Title: cof1 (Cofilin), Schizosaccharomyces pombe

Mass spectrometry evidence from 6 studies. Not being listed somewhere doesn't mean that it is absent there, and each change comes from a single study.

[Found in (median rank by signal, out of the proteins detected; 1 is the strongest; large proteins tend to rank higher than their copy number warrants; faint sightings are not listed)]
- cultured cells [#230 of 1800 (4 studies, 92 to 440)]

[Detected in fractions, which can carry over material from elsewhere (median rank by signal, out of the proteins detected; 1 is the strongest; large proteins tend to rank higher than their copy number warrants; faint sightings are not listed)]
- cultured cells, culture medium [#77 of 2800 (1 study)]

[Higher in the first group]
- phosphate-free medium for 8 h vs before starvation [Schizosaccharomyces pombe whole-cell lysates]: 1.3x
- phosphate-free medium for 12 h vs before starvation [Schizosaccharomyces pombe whole-cell lysates]: 1.3x
- phosphate-free medium for 24 h vs before starvation [Schizosaccharomyces pombe whole-cell lysates]: 1.5x
- phosphate starvation for 12 h vs phosphate-replete medium [culture medium of Schizosaccharomyces pombe cells grown in defined synthetic medium for 12 h]: 2x (n=3)